**CDO1 (Cysteine dioxygenase type 1) in Homo sapiens**

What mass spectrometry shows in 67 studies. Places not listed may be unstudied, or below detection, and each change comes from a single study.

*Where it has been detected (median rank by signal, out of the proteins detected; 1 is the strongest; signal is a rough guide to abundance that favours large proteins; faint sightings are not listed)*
germinal vesicle oocytes	rank 590 of 6000 (1 study)
blastocyst	rank 780 of 5800 (1 study)
2-cell embryo	rank 810 of 6100 (1 study)
skin mast cells	rank 630 of 2900 (1 study)
articular chondrocytes	rank 1100 of 7200 (1 study)
adipose tissue mast cells	rank 750 of 3000 (1 study)
nasal epithelium ALI culture (Homo sapiens with Severe acute respiratory syndrome coronavirus 2)	rank 970 of 4300 (1 study)
nasal epithelium ALI culture	rank 980 of 4300 (1 study)
cancer cell lines	rank 1300 of 7300 (1 study)
liver spheroids	rank 1400 of 5900 (1 study)
iPSC-derived cardiac cells	rank 1600 of 6800 (1 study)
SK-N-BE(2)-C cells	rank 1300 of 4700 (1 study)
triple-negative breast cancer cells	rank 1100 of 2300 (1 study)
HFF-1 cells (Homo sapiens with Monkeypox virus)	rank 1200 of 3000 (1 study)
anterior lens capsule	rank 1700 of 5500 (1 study)
U2OS cells	rank 1700 of 4700 (5 studies, 1300 to 1800)
cerebral organoids	rank 2200 of 6500 (6 studies, 1500 to 4200)
iPSC-derived neurons	rank 1900 of 4400 (2 studies, 940 to 2800)
cortical organoids	rank 2300 of 6100 (1 study)
valve interstitial cells	rank 2700 of 7600 (1 study)
liver	rank 2200 of 4900 (6 studies, 550 to 3100)
BeWo b30 cells	rank 2000 of 4000 (1 study)
LS1034 cells	rank 2900 of 7900 (1 study)
bone marrow mesenchymal stromal cells	rank 2500 of 5800 (1 study)
hepatic progenitor cells	rank 2000 of 3400 (1 study)
hepatocytes	rank 2200 of 4000 (2 studies, 2000 to 2500)
synovial fibroblasts	rank 2800 of 6000 (1 study)
NB4 cells	rank 2300 of 3800 (1 study)
HBEC3-KT cells	rank 2500 of 4600 (1 study)
cartilage chondrocytes	rank 2100 of 3100 (1 study)
HepAD38 cells	rank 2700 of 4400 (1 study)
induced pluripotent stem cells	rank 4300 of 8800 (2 studies, 3900 to 4700)
iPSC-derived cardiomyocytes	rank 3800 of 6000 (1 study)
Huh7 cells	rank 5100 of 11000 (1 study)
HEK293 cells	rank 4200 of 7100 (5 studies, 560 to 6000)
IMR-90 cells	rank 5000 of 8100 (1 study)
foreskin fibroblasts	rank 5300 of 9000 (1 study)
embryonic stem cells	rank 5500 of 9000 (1 study)
embryoid bodies	rank 5700 of 9500 (1 study)

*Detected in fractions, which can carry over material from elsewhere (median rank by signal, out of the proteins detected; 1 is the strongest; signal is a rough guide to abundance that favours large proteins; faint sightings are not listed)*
BEAS-2B cells, cytoplasm	rank 670 of 3800 (1 study)
neuroblastoma xenograft, plasma membrane	rank 1100 of 4300 (1 study)
HEK293 cells, soluble fraction	rank 1200 of 4200 (1 study)
LS1034 cells, culture medium	rank 1400 of 5700 (1 study)

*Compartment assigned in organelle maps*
cytosol	NCI-H1975 cells, NCI-H2009 cells
nucleus	HEK293 cells

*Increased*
human HEK cells with inducible His-tagged AFG3L2; doxycycline-induced wild-type AFG3L2 vs uninduced (DMSO): 2.5× (n=5)
human HEK293T cells; chronic heat stress 39 °C for 1 day vs 37 °C, Hsp90β knockout: 9.4× (n=3)
human HEK293T cells; 10-fold excess cysteine vs complete medium (24 h): 7.1× (n=4)
human HEK293T cells; MG132 vs DMSO in complete medium: 2.3× (n=4)
human HEK293T cells; MLN4924 vs DMSO in complete medium: 2.1× (n=4)
human HEK293T cells; MG132 vs DMSO in cysteine-free medium: quantified only in MG132 cys-free (n=4)
hepatic progenitor cells (day 9 of differentiation) derived from human embryonic stem cells; HNF4A DNA-binding domain deletion vs wild type, at day 9: 1.7× (n=4)
hepatic progenitor cells (day 9 of differentiation) derived from human embryonic stem cells; HNF4A SUMO consensus motif mutant (K365R, D367A) vs wild type, at day 9: 2.3× (n=4)
human HepG2 hepatoma cells; acetaminophen plus interleukin-6 vs interleukin-6 alone: 3.2× (n=3)
proliferative early-passage human IMR90 lung fibroblasts; serum starvation (0.01% FBS, 1 day) vs complete medium: 2× (n=3)
human IMR90 lung fibroblasts; replicative senescent vs proliferative cells: 1.5× (n=4)
human KOLF2.1J iPSCs differentiated into neurons in culture; day 10 of neuronal differentiation vs undifferentiated iPSCs: 2.5× (n=5)
human KOLF2.1J iPSCs differentiated into neurons in culture; day 14 of neuronal differentiation vs undifferentiated iPSCs: 1.9× (n=5)
human ReNcell neural stem cells differentiated into neurons; day 3 vs day 0 of neuronal induction, 2D culture: 3.6× (n=2)
human ReNcell neural stem cells differentiated into neurons; day 8 vs day 0 of neuronal induction, 2D culture: 10× (n=2)
human ReNcell neural stem cells differentiated into neurons; day 18 vs day 0 of neuronal induction, 2D culture: 6.6× (n=2)
human ReNcell neural stem cells differentiated into neurons; day 3 vs day 0 of neuronal induction, 3D culture: 3.4× (n=2); this study has 2 more such comparisons
human induced pluripotent stem cell-derived retinal pigment epithelium monolayers; 48 h after enzymatic dissociation vs undissociated monolayer: 1.5× (n=3)
in vitro differentiated human SGBS adipocytes; 10 µM TBBPA vs DMSO (8 days): 1.6× (n=4)
in vitro differentiated human SGBS adipocytes; 10 µM TBBPS vs DMSO (8 days): 1.6× (n=4)
in vitro differentiated human SGBS adipocytes; 10 µM TCBPA vs DMSO (8 days): 2.7× (n=4)
human SH-SY5Y neuroblastoma cells; differentiation for 10 days vs undifferentiated, wild type: quantified only in WT differentiated 10 (n=3)

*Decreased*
human neural stem cells differentiated in culture for 14 days vs human neural stem cells in culture; 14 days of differentiation (PBS) vs undifferentiated: 2.8× (n=3)
human HEK cells with inducible His-tagged AFG3L2; doxycycline-induced AFG3L2 E408Q vs uninduced (DMSO): 2× (n=5)
human HEK293T cells; chronic heat stress 39 °C for 1 day vs 37 °C, wild type: 2.9× (n=3)
human HEK293T cells; chronic heat stress 39 °C for 4 days vs 37 °C, wild type: 6.2× (n=3)
human HEK293T cells; chronic heat stress 39 °C for 4 days vs 37 °C, Hsp90α knockout: 5.4× (n=3)
human Huh7 hepatoma cells; 10 mM FAC with copper vs untreated: 1.8× (n=4)
human induced pluripotent stem cells differentiated into keratinocytes in culture; passage 0 vs day 17 of differentiation: quantified only in Day 17 (n=5)
human KOLF2.1J iPSCs differentiated into neurons in culture; day 3 of neuronal differentiation vs undifferentiated iPSCs: 5× (n=5)
human KOLF2.1J iPSCs differentiated into neurons in culture; day 21 of neuronal differentiation vs undifferentiated iPSCs: 1.7× (n=5)
human NGN3-inducible iPSC-derived neurons (NGN3m line) differentiated in culture; day 3 vs day 0 of doxycycline-induced NGN3 differentiation: quantified only in Day 0 (n=3)
trophoblast organoids derived from human trophoblast stem cells; BAP1 overexpression vs control: 1.8× (n=3)

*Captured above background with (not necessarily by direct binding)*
Strep-Tactin pull-downs from human HEK293 Flp-In T-REx cells stably expressing Strep-HA tagged bait proteins; PP1alpha pull-down vs GFP alone: quantified only in PP1alpha bait (n=3)